**Macaca fascicularis NIT1 Nitrilase 1**

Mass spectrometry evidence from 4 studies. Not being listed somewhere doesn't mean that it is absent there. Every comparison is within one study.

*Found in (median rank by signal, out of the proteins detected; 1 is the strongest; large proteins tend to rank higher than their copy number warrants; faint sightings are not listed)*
sperm | rank 490 of 1500 (1 study)
liver | rank 890 of 4300 (1 study)
spinal cord | rank 1500 of 5200 (1 study)
cerebral cortex | rank 2000 of 5300 (1 study)

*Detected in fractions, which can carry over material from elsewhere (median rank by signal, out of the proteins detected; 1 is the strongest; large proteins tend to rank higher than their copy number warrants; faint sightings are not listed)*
cerebral cortex, synaptosomes | rank 780 of 7900 (1 study)